**SM 38:0;O2**

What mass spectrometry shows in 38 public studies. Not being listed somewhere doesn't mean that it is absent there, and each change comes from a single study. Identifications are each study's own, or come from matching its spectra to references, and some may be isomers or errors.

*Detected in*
blood plasma (Homo sapiens): 5 studies
liver (Mus musculus): 5 studies
ear skin (Mus musculus): 2 studies
basal ganglia (Mus musculus): 2 studies
cerebellum (Mus musculus): 2 studies
cerebral cortex (Mus musculus): 2 studies
hippocampus (Mus musculus): 2 studies
hypothalamus (Mus musculus): 2 studies
medulla (Mus musculus): 2 studies
midbrain (Mus musculus): 2 studies
pons (Mus musculus): 2 studies
thalamus (Mus musculus): 2 studies
heart (Mus musculus): 2 studies
duodenum (Canis lupus familiaris): 1 study
ileum (Canis lupus familiaris): 1 study
colon (Canis lupus familiaris): 1 study
rectum (Canis lupus familiaris): 1 study
17CM98 cells (Canis lupus familiaris): 1 study
Abram cells (Canis lupus familiaris): 1 study
CML6M cells (Canis lupus familiaris): 1 study
CMT27 cells (Canis lupus familiaris): 1 study
CTAC cells (Canis lupus familiaris): 1 study
Cindy-HSA cells (Canis lupus familiaris): 1 study
D17 cells (Canis lupus familiaris): 1 study
DH82 cells (Canis lupus familiaris): 1 study
Den-HSA cells (Canis lupus familiaris): 1 study
Gracie cells (Canis lupus familiaris): 1 study
HMPOS cells (Canis lupus familiaris): 1 study
Kinsey cells (Canis lupus familiaris): 1 study
OS24 cells (Canis lupus familiaris): 1 study
OSA8 cells (Canis lupus familiaris): 1 study
PARKS cells (Canis lupus familiaris): 1 study
SB cells (Canis lupus familiaris): 1 study
Tyler1 cells (Canis lupus familiaris): 1 study
skeletal muscle (Danio rerio): 1 study
urine (Homo sapiens): 1 study
tongue (Homo sapiens): 1 study
subcutaneous adipose tissue (Homo sapiens): 1 study
visceral adipose tissue (Homo sapiens): 1 study
liver (Homo sapiens): 1 study
22Rv1 cells (Homo sapiens): 1 study
stool (Homo sapiens): 1 study
blood serum (Homo sapiens): 1 study
HCT116 spheroids (Homo sapiens): 1 study
HT-29 spheroids (Homo sapiens): 1 study
aortic valve (Homo sapiens): 1 study
MIA PaCa-2 cells (Homo sapiens): 1 study
brown adipose tissue (Mus musculus): 1 study
kidney (Mus musculus): 1 study
olfactory bulb (Mus musculus): 1 study
lung airways (Mus musculus): 1 study
blood plasma (Mus musculus): 1 study
lung (Mus musculus): 1 study
liver tumor (Mus musculus): 1 study
CD8+ T cells (Mus musculus): 1 study
mPDAC1 cells (Mus musculus): 1 study
pancreatic cancer cells (Mus musculus): 1 study
bone marrow-derived macrophages (Mus musculus): 1 study
brain (Mus musculus): 1 study
cultured cells (Mycoplasma mycoides): 1 study
blood serum (Rattus norvegicus): 1 study
hippocampus (Rattus norvegicus): 1 study

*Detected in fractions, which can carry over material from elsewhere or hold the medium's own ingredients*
endothelial cells, extracellular vesicles (Mus musculus): 1 study
skeletal muscle, mitochondria (Mus musculus): 1 study

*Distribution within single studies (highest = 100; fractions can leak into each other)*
Mus musculus: medulla 100, thalamus 93, hypothalamus 93, pons 87, down to olfactory bulb 33

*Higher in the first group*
fibrotic vs mildly diseased section — tricuspid aortic valve tissue from female patients with fibro-calcific aortic valve disease — 2.9-fold (n=6)
calcific vs mildly diseased section — tricuspid aortic valve tissue from female patients with fibro-calcific aortic valve disease — 2.8-fold (n=6)
LPS plus IFNγ vs untreated — bone marrow-derived macrophages from mice — 2-fold (n=4)
phosphoethanolamine (1 day) vs control medium — activated OT-I CD8+ T cells from mice expanded in culture — 3.1-fold (n=5)
phosphoethanolamine (3 days) vs control medium — activated OT-I CD8+ T cells from mice expanded in culture — 7.3-fold (n=5)
phosphoethanolamine (5 days) vs control medium — activated OT-I CD8+ T cells from mice expanded in culture — 8.4-fold (n=5)
cerulenin (IC50, 48 h) vs control — human HCT 116 colorectal cancer spheroids — 2.3-fold (n=5)
stearate vs ethanol vehicle — spent culture medium of human Huh7 cells grown in delipidated medium — 3-fold (n=3)

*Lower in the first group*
lipid-depleted vs lipid-replete serum, in TIFM + arginine — KrasG12D; Trp53-null mouse pancreatic ductal adenocarcinoma cells (mPDAC1) cultured in TIFM supplemented with 1.149 mM arginine — 1.6-fold (n=3)
obese vs lean, subcutaneous depot — subcutaneous white adipose tissue pools from humans — 3.1-fold (n=3)
obese vs lean, visceral depot — visceral white adipose tissue pools from humans — 2.4-fold (n=3)
8 weeks of endurance training vs sedentary control — white adipose tissue of adult male F344 rats — 1.9-fold (n=5)